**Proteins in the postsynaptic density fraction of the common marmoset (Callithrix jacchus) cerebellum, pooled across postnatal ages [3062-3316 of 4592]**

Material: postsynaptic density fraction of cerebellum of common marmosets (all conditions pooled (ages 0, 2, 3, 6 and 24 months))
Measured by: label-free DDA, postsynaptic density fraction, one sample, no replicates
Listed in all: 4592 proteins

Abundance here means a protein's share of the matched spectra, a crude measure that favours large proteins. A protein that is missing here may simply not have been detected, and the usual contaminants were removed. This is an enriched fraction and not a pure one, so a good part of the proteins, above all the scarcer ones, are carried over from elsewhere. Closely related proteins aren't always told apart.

| rank | gene or accession | name | abundance (ppm) |
| --- | --- | --- | --- |
| 3062 | gi296205802 | E3 ubiquitin-protein ligase TRIP12 isoform X5 | 41 |
| 3063 | gi1061010651 | protein 4.1 isoform X17 | 41 |
| 3064 | gi390477613 | eukaryotic peptide chain release factor GTP-binding subunit ERF3A isoform X1 | 38 |
| 3065 | gi675668516 | rap1 GTPase-activating protein 1 | 38 |
| 3066 | gi532219447 | UV excision repair protein RAD23 homolog B isoform 1 | 38 |
| 3067 | gi532341745 | CCR4-NOT transcription complex subunit 3 | 38 |
| 3068 | gi532439275 | zinc finger C2HC domain-containing protein 1A | 38 |
| 3069 | gi675706706 | DCN1-like protein 3 | 38 |
| 3070 | gi532521008 | MORC family CW-type zinc finger protein 2 | 38 |
| 3071 | gi296201050 | adapter molecule crk isoform X1 | 38 |
| 3072 | gi532522796 | monoglyceride lipase isoform 1 | 38 |
| 3073 | gi1061020030 | rho guanine nucleotide exchange factor 9 isoform X1 | 38 |
| 3074 | gi296234120 | optic atrophy 3 protein isoform X1 | 38 |
| 3075 | gi296225820 | proline-rich transmembrane protein 3 isoform X1 | 38 |
| 3076 | gi296217524 | importin-7 isoform X1 | 38 |
| 3077 | gi296217146 | folate receptor beta isoform X2 | 38 |
| 3078 | gi296217097 | 39S ribosomal protein L48, mitochondrial isoform X1 | 38 |
| 3079 | gi296205796 | delta and Notch-like epidermal growth factor-related receptor | 38 |
| 3080 | gi296196740 | NACHT and WD repeat domain-containing protein 2 isoform X1 | 38 |
| 3081 | gi1061010760 | coiled-coil domain-containing protein 28B | 38 |
| 3082 | gi532509707 | cyclin-dependent kinase 17 isoform 2 | 38 |
| 3083 | gi1060982811 | ADP-ribosyl cyclase/cyclic ADP-ribose hydrolase 2 isoform X1 | 38 |
| 3084 | gi1060956540 | NEDD4-like E3 ubiquitin-protein ligase WWP1 isoform X1 | 38 |
| 3085 | gi675710003 | exocyst complex component 6 isoform X4 | 38 |
| 3086 | gi390462611 | LOW QUALITY PROTEIN: serine/arginine-rich splicing factor 6 | 38 |
| 3087 | gi390465996 | acyl-coenzyme A thioesterase 11 isoform X1 | 38 |
| 3088 | gi675722800 | putative ATP-dependent RNA helicase DHX57 isoform X1 | 38 |
| 3089 | gi532514222 | ras-related protein Rab-3B | 38 |
| 3090 | gi390468311 | LOW QUALITY PROTEIN: vacuolar protein sorting-associated protein 37B | 38 |
| 3091 | gi296219928 | LOW QUALITY PROTEIN: aspartate beta-hydroxylase domain-containing protein 1 | 38 |
| 3092 | gi296202288 | proteasome subunit beta type-6 isoform X1 | 38 |
| 3093 | gi675680920 | serine/threonine-protein kinase TBK1 isoform X1 | 38 |
| 3094 | gi532506240 | peroxisome biogenesis factor 1 | 38 |
| 3095 | gi296212552 | transmembrane and TPR repeat-containing protein 3 | 38 |
| 3096 | gi1060930350 | replication factor C subunit 1 | 38 |
| 3097 | gi675661366 | phosphoribosyl pyrophosphate synthase-associated protein 1 isoform X1 | 38 |
| 3098 | gi296213903 | spermatogenesis-associated protein 5-like protein 1 isoform X1 | 38 |
| 3099 | gi296222127 | DNA polymerase beta isoform X1 | 38 |
| 3100 | gi296231757 | junctophilin-3 isoform X1 | 38 |
| 3101 | gi390476580 | peroxisomal membrane protein 11B isoform X1 | 38 |
| 3102 | gi532329131 | uncharacterized protein KIAA1522 isoform 1 | 38 |
| 3103 | gi532518820 | thiosulfate sulfurtransferase | 38 |
| 3104 | gi675668813 | ribosomal protein S6 kinase alpha-1 isoform X1 | 38 |
| 3105 | gi675671184 | volume-regulated anion channel subunit LRRC8D isoform X1 | 38 |
| 3106 | gi532333787 | unconventional myosin-IXa | 38 |
| 3107 | gi296212307 | nuclear pore complex protein Nup107 | 38 |
| 3108 | gi1060948535 | myosin-11 | 38 |
| 3109 | gi532519716 | plexin-B2 precursor | 38 |
| 3110 | gi675735320 | poly(U)-binding-splicing factor PUF60 isoform X1 | 38 |
| 3111 | gi1061014562 | suppressor of tumorigenicity 7 protein isoform X1 | 38 |
| 3112 | gi675723663 | protein Mpv17 | 38 |
| 3113 | gi675754902 | transmembrane protein 50B isoform X1 | 38 |
| 3114 | gi532344201 | parathymosin | 38 |
| 3115 | gi390475475 | cytochrome c oxidase copper chaperone | 38 |
| 3116 | gi1061002073 | ATP-binding cassette sub-family B member 6, mitochondrial | 38 |
| 3117 | gi296227178 | protein NDRG1 isoform X1 | 38 |
| 3118 | gi296223030 | cytochrome c oxidase assembly factor 5 | 38 |
| 3119 | gi675680737 | protein-lysine methyltransferase METTL21B isoform X1 | 38 |
| 3120 | gi1060948901 | mothers against decapentaplegic homolog 2 isoform X1 | 38 |
| 3121 | gi1060932334 | melanoma inhibitory activity protein 3-like | 38 |
| 3122 | gi1060969927 | poly(rC)-binding protein 3 isoform X1 | 38 |
| 3123 | gi675704084 | GTPase HRas isoform X1 | 38 |
| 3124 | gi675672395 | 2-oxoglutarate dehydrogenase, mitochondrial isoform X3 | 38 |
| 3125 | gi675718898 | mitogen-activated protein kinase kinase kinase kinase 4 isoform X1 | 38 |
| 3126 | gi296232530 | 39S ribosomal protein L54, mitochondrial | 38 |
| 3127 | gi675661848 | WD repeat domain phosphoinositide-interacting protein 3 isoform X1 | 38 |
| 3128 | gi532342403 | sodium-dependent neutral amino acid transporter SLC6A17 | 38 |
| 3129 | gi390458452 | LOW QUALITY PROTEIN: protein PRRC2B | 38 |
| 3130 | gi1061019522 | SH3 domain-containing kinase-binding protein 1 | 38 |
| 3131 | gi532513354 | cytoplasmic aconitate hydratase | 38 |
| 3132 | gi532290910 | partitioning defective 3 homolog isoform 1 | 38 |
| 3133 | gi296209136 | 39S ribosomal protein L32, mitochondrial | 38 |
| 3134 | gi296223654 | anthrax toxin receptor 1 isoform X2 | 38 |
| 3135 | gi296234655 | isochorismatase domain-containing protein 2 isoform X1 | 38 |
| 3136 | gi390473012 | metal transporter CNNM1 isoform X1 | 38 |
| 3137 | gi532507804 | WD repeat-containing protein 18 | 38 |
| 3138 | gi532450087 | exosome component 10 isoform 1 | 38 |
| 3139 | gi675707382 | LOW QUALITY PROTEIN: seizure 6-like protein 2 | 38 |
| 3140 | gi675698377 | alpha-parvin | 38 |
| 3141 | gi532523110 | cyclin-dependent kinase 11B isoform 2 | 38 |
| 3142 | gi675650911 | acyl-coenzyme A thioesterase 13 | 35 |
| 3143 | gi532341621 | DNA-directed RNA polymerase II subunit RPB1 | 35 |
| 3144 | gi296225642 | PRA1 family protein 3 | 35 |
| 3145 | gi296234431 | ER membrane protein complex subunit 10 isoform X1 | 35 |
| 3146 | gi532201705 | ATP synthase subunit epsilon, mitochondrial | 35 |
| 3147 | gi532291718 | dual specificity protein phosphatase 3 | 35 |
| 3148 | gi532327831 | death-associated protein kinase 3 | 35 |
| 3149 | gi1060964144 | SH3 and PX domain-containing protein 2B isoform X1 | 35 |
| 3150 | gi296194856 | cadherin-6 | 35 |
| 3151 | gi296207340 | alpha-taxilin isoform X1 | 35 |
| 3152 | gi675664642 | ras-related protein Ral-B | 35 |
| 3153 | gi675727692 | caM kinase-like vesicle-associated protein isoform X1 | 35 |
| 3154 | gi675640960 | activating signal cointegrator 1 complex subunit 2 | 35 |
| 3155 | gi675714071 | lipoprotein lipase | 35 |
| 3156 | gi1061017940 | overexpressed in colon carcinoma 1 protein isoform X1 | 35 |
| 3157 | gi675701830 | UBX domain-containing protein 1 isoform X2 | 35 |
| 3158 | gi675659787 | stromal cell-derived factor 2 isoform X1 | 35 |
| 3159 | gi1060976617 | LOW QUALITY PROTEIN: SH3 and multiple ankyrin repeat domains protein 1 | 35 |
| 3160 | gi532511496 | mitochondrial fission process protein 1 isoform a | 35 |
| 3161 | gi532519018 | serine/threonine-protein kinase 32A isoform 1 | 35 |
| 3162 | gi296191935 | E3 ubiquitin-protein ligase RBX1 | 35 |
| 3163 | gi1060965946 | LMBR1 domain-containing protein 2 isoform X1 | 35 |
| 3164 | gi1060985502 | U1 small nuclear ribonucleoprotein C isoform X1 | 35 |
| 3165 | gi1061020753 | neuroligin-3 | 35 |
| 3166 | gi532439993 | calmodulin-regulated spectrin-associated protein 1 | 35 |
| 3167 | gi1060937309 | MICAL-like protein 1 | 35 |
| 3168 | gi1060940597 | tryptophan--tRNA ligase, cytoplasmic | 35 |
| 3169 | gi675686320 | tyrosine-protein kinase CSK isoform X1 | 35 |
| 3170 | gi532285030 | C-Jun-amino-terminal kinase-interacting protein 1 | 35 |
| 3171 | gi296212594 | transmembrane and coiled-coil domains protein 3 isoform X1 | 35 |
| 3172 | gi296211840 | RISC-loading complex subunit TARBP2 isoform X1 | 35 |
| 3173 | gi1060997488 | rab GTPase-binding effector protein 1 | 35 |
| 3174 | gi1060967875 | breast cancer anti-estrogen resistance protein 1 isoform X4 | 35 |
| 3175 | gi1060964361 | centrosomal protein of 120 kDa | 35 |
| 3176 | gi1060944476 | LOW QUALITY PROTEIN: cysteine--tRNA ligase, cytoplasmic | 35 |
| 3177 | gi1060993454 | probable ATP-dependent RNA helicase DDX27 | 35 |
| 3178 | gi1060999582 | trinucleotide repeat-containing gene 6C protein isoform X1 | 35 |
| 3179 | gi296190795 | proteasome subunit beta type-7 | 35 |
| 3180 | gi296190975 | mitoguardin-2 | 35 |
| 3181 | gi296192066 | mitochondrial tRNA-specific 2-thiouridylase 1 isoform X1 | 35 |
| 3182 | gi296194664 | polyadenylate-binding protein-interacting protein 1 isoform X1 | 35 |
| 3183 | gi296196842 | transmembrane anterior posterior transformation protein 1 homolog isoform X1 | 35 |
| 3184 | gi296207789 | LOW QUALITY PROTEIN: E3 ubiquitin-protein ligase HECTD3 | 35 |
| 3185 | gi296228655 | splicing factor 3B subunit 4 | 35 |
| 3186 | gi532200033 | centromere protein V | 35 |
| 3187 | gi532348731 | membrane-associated phosphatidylinositol transfer protein 3 isoform 1 | 35 |
| 3188 | gi675709111 | GTP-binding protein SAR1a | 35 |
| 3189 | gi675741564 | choline-phosphate cytidylyltransferase A | 35 |
| 3190 | gi675746835 | 4-trimethylaminobutyraldehyde dehydrogenase | 35 |
| 3191 | gi296204197 | hepatoma-derived growth factor-related protein 3 | 35 |
| 3192 | gi1060947523 | transmembrane 9 superfamily member 3 | 35 |
| 3193 | gi675711862 | heat shock 70 kDa protein 12A isoform X1 | 35 |
| 3194 | gi296202707 | LOW QUALITY PROTEIN: voltage-dependent L-type calcium channel subunit beta-1 | 35 |
| 3195 | gi675754066 | CGG triplet repeat-binding protein 1 | 35 |
| 3196 | gi675743296 | DENN domain-containing protein 4B | 35 |
| 3197 | gi296220270 | peptidyl-prolyl cis-trans isomerase F, mitochondrial | 35 |
| 3198 | gi296225495 | 2',5'-phosphodiesterase 12 | 35 |
| 3199 | gi296225552 | receptor-type tyrosine-protein phosphatase gamma isoform X1 | 35 |
| 3200 | gi390466409 | E3 ubiquitin-protein ligase TRIM33 isoform X2 | 35 |
| 3201 | gi390467167 | striatin-interacting protein 2 | 35 |
| 3202 | gi532205061 | tyrosine-protein phosphatase non-receptor type 13 isoform 4 | 35 |
| 3203 | gi532516122 | trifunctional purine biosynthetic protein adenosine-3 isoform 1 | 35 |
| 3204 | gi675661534 | galectin-3-binding protein | 35 |
| 3205 | gi1060990287 | LOW QUALITY PROTEIN: mediator of DNA damage checkpoint protein 1 | 35 |
| 3206 | gi296213667 | immunoglobulin superfamily containing leucine-rich repeat protein | 35 |
| 3207 | gi675733097 | acyl-protein thioesterase 1 isoform X1 | 35 |
| 3208 | gi1061020344 | coiled-coil domain-containing protein 120 isoform X2 | 35 |
| 3209 | gi675720207 | U4/U6.U5 tri-snRNP-associated protein 2 isoform X1 | 35 |
| 3210 | gi675709829 | AMSH-like protease | 35 |
| 3211 | gi675659481 | peroxisome assembly protein 12 | 35 |
| 3212 | gi390463106 | LOW QUALITY PROTEIN: granulins | 35 |
| 3213 | gi296218759 | protein FAM89B isoform X1 | 35 |
| 3214 | gi296207856 | 5-methylcytosine rRNA methyltransferase NSUN4 | 35 |
| 3215 | gi1060966896 | LOW QUALITY PROTEIN: protein NDRG4 | 35 |
| 3216 | gi1060943857 | neuroblast differentiation-associated protein AHNAK isoform X1 | 35 |
| 3217 | gi1060941909 | junctional adhesion molecule C | 35 |
| 3218 | gi675685120 | tropomyosin alpha-1 chain isoform X7 | 35 |
| 3219 | gi296188894 | transmembrane 9 superfamily member 2 | 35 |
| 3220 | gi296192413 | LOW QUALITY PROTEIN: glypican-2 | 35 |
| 3221 | gi1060958010 | deleted in autism protein 1 isoform X1 | 35 |
| 3222 | gi532438303 | uncharacterized protein C4orf52 | 35 |
| 3223 | gi675688939 | capping protein, Arp2/3 and myosin-I linker protein 3 isoform X1 | 35 |
| 3224 | gi675649363 | mast/stem cell growth factor receptor Kit isoform X1 | 35 |
| 3225 | gi532517336 | disks large-associated protein 4 isoform a | 35 |
| 3226 | gi296227305 | protein MAL2 | 35 |
| 3227 | gi532524006 | opioid-binding protein/cell adhesion molecule isoform a preproprotein | 35 |
| 3228 | gi532502015 | aquaporin-1 isoform 1 | 35 |
| 3229 | gi675669024 | syndecan-3 | 35 |
| 3230 | gi296189901 | ran-binding protein 6 isoform X1 | 35 |
| 3231 | gi1060933786 | RCC1 and BTB domain-containing protein 2 isoform X3 | 33 |
| 3232 | gi296202224 | vitronectin | 33 |
| 3233 | gi675652084 | LOW QUALITY PROTEIN: breakpoint cluster region protein-like | 33 |
| 3234 | gi1060943893 | seipin isoform X1 | 33 |
| 3235 | gi1060946992 | uncharacterized protein C10orf35 homolog | 33 |
| 3236 | gi1060991643 | minor histocompatibility antigen H13 isoform X1 | 33 |
| 3237 | gi675669739 | ERI1 exoribonuclease 3 isoform X1 | 33 |
| 3238 | gi296200936 | dnaJ homolog subfamily C member 5 isoform X3 | 33 |
| 3239 | gi675719715 | LOW QUALITY PROTEIN: probable ATP-dependent RNA helicase DDX28 | 33 |
| 3240 | gi296215874 | histone-lysine N-methyltransferase setd3 | 33 |
| 3241 | gi390457526 | LOW QUALITY PROTEIN: arginine and glutamate-rich protein 1 | 33 |
| 3242 | gi296207262 | YTH domain-containing family protein 2 | 33 |
| 3243 | gi1060941732 | sialate O-acetylesterase | 33 |
| 3244 | gi296210626 | mesoderm-specific transcript homolog protein isoform X1 | 33 |
| 3245 | gi296219303 | V-type proton ATPase 16 kDa proteolipid subunit | 33 |
| 3246 | gi390471066 | protein CCSMST1 | 33 |
| 3247 | gi675647174 | H(+)/Cl(-) exchange transporter 3 isoform X3 | 33 |
| 3248 | gi532523718 | voltage-gated potassium channel subunit beta-1 isoform 3 | 33 |
| 3249 | gi167427246 | leukocyte receptor cluster member 4 protein (predicted) | 33 |
| 3250 | gi1060948305 | C-terminal-binding protein 2 isoform X2 | 33 |
| 3251 | gi390466685 | transmembrane protein 106B | 33 |
| 3252 | gi1060935395 | lysophosphatidic acid receptor 1 | 33 |
| 3253 | gi532510151 | band 4.1-like protein 3 | 33 |
| 3254 | gi675662090 | LOW QUALITY PROTEIN: translation initiation factor IF-3, mitochondrial | 33 |
| 3255 | gi1060948765 | LOW QUALITY PROTEIN: RNA binding protein fox-1 homolog 1 | 33 |
| 3256 | gi675659191 | glycerophosphodiester phosphodiesterase domain-containing protein 1 isoform X1 | 33 |
| 3257 | gi675658057 | dual specificity mitogen-activated protein kinase kinase 4 isoform X1 | 33 |
| 3258 | gi532212899 | serpin B6 isoform c | 33 |
| 3259 | gi296235968 | cleavage stimulation factor subunit 2 isoform X1 | 33 |
| 3260 | gi390476273 | solute carrier family 25 member 36 | 33 |
| 3261 | gi296228199 | NF-kappa-B inhibitor-interacting Ras-like protein 1 isoform X1 | 33 |
| 3262 | gi296218936 | AH receptor-interacting protein isoform X1 | 33 |
| 3263 | gi296212019 | coenzyme Q-binding protein COQ10 homolog A, mitochondrial isoform X1 | 33 |
| 3264 | gi296205588 | cell differentiation protein RCD1 homolog isoform X1 | 33 |
| 3265 | gi296204560 | Golgi reassembly-stacking protein 2 | 33 |
| 3266 | gi296198078 | lactoylglutathione lyase | 33 |
| 3267 | gi1060958144 | armadillo repeat-containing protein 8 | 33 |
| 3268 | gi296224155 | protein dpy-30 homolog isoform X2 | 33 |
| 3269 | gi1060946341 | myc-associated zinc finger protein | 33 |
| 3270 | gi296233537 | leucine-rich repeat LGI family member 4 | 33 |
| 3271 | gi390462417 | phosphatidate cytidylyltransferase 2 isoform X3 | 33 |
| 3272 | gi1060948025 | LOW QUALITY PROTEIN: actin filament-associated protein 1-like 2 | 33 |
| 3273 | gi1061001121 | LOW QUALITY PROTEIN: diacylglycerol kinase eta | 33 |
| 3274 | gi296226473 | transcription elongation factor A protein 1 isoform X1 | 33 |
| 3275 | gi296227744 | GMP synthase [glutamine-hydrolyzing] | 33 |
| 3276 | gi296234942 | glycine receptor subunit alpha-2 isoform X2 | 33 |
| 3277 | gi390461057 | LOW QUALITY PROTEIN: grpE protein homolog 1, mitochondrial | 33 |
| 3278 | gi532205813 | proSAAS precursor | 33 |
| 3279 | gi296211646 | la-related protein 4 isoform X1 | 33 |
| 3280 | gi532328669 | syntaxin-binding protein 6 | 33 |
| 3281 | gi532444263 | hepatocyte growth factor-regulated tyrosine kinase substrate | 33 |
| 3282 | gi296220619 | coiled-coil domain-containing protein 6 | 33 |
| 3283 | gi1060954334 | RNA-binding protein 6 isoform X1 | 33 |
| 3284 | gi1061016549 | LOW QUALITY PROTEIN: FYVE, RhoGEF and PH domain-containing protein 4 | 33 |
| 3285 | gi296203707 | protein mab-21-like 1 | 33 |
| 3286 | gi296222758 | protein ERGIC-53 | 33 |
| 3287 | gi296210630 | centrosomal protein of 41 kDa isoform X1 | 33 |
| 3288 | gi296220567 | leucine-rich repeat transmembrane neuronal protein 3 | 33 |
| 3289 | gi1061010668 | transmembrane protein 200B | 33 |
| 3290 | gi1060937867 | casein kinase I isoform X1 | 33 |
| 3291 | gi1060994952 | nuclear distribution protein nudE-like 1 isoform X2 | 33 |
| 3292 | gi1060939420 | sorting nexin-6 isoform X2 | 33 |
| 3293 | gi1060935446 | sorting nexin-30 isoform X1 | 33 |
| 3294 | gi1060939962 | polypeptide N-acetylgalactosaminyltransferase 16 | 33 |
| 3295 | gi1060950937 | tyrosine-protein kinase Mer | 33 |
| 3296 | gi1061020155 | LOW QUALITY PROTEIN: phosphorylase b kinase regulatory subunit alpha, liver isoform | 33 |
| 3297 | gi296211098 | peptidyl-prolyl cis-trans isomerase FKBP4 | 33 |
| 3298 | gi296206994 | lysine-specific histone demethylase 1A isoform X1 | 33 |
| 3299 | gi296208890 | membrane-associated guanylate kinase, WW and PDZ domain-containing protein 3 isoform X1 | 33 |
| 3300 | gi1061013750 | hyccin | 33 |
| 3301 | gi1061017706 | plexin-C1 isoform X1 | 33 |
| 3302 | gi296194267 | secretory carrier-associated membrane protein 1 isoform X1 | 33 |
| 3303 | gi296206525 | peroxisome biogenesis factor 10 isoform X3 | 33 |
| 3304 | gi296210644 | transmembrane protein 209 isoform X2 | 33 |
| 3305 | gi532502980 | kin of IRRE-like protein 3 isoform 1 precursor | 33 |
| 3306 | gi675646465 | myotubularin-related protein 12 isoform X1 | 33 |
| 3307 | gi675675319 | aldose reductase isoform X2 | 33 |
| 3308 | gi296221626 | myotubularin-related protein 9 isoform X1 | 33 |
| 3309 | gi532451625 | ras GTPase-activating-like protein IQGAP1 | 33 |
| 3310 | gi532283998 | E3 ubiquitin-protein ligase DTX4 | 33 |
| 3311 | gi1060954518 | LOW QUALITY PROTEIN: protein polybromo-1 | 33 |
| 3312 | gi532502143 | UPF0609 protein C4orf27 | 33 |
| 3313 | gi532516974 | DNA mismatch repair protein Msh6 | 33 |
| 3314 | gi675638752 | structural maintenance of chromosomes protein 2 | 33 |
| 3315 | gi532207255 | 2'-5'-oligoadenylate synthase 3 | 33 |
| 3316 | gi532443573 | lysosome-associated membrane glycoprotein 1 precursor | 30 |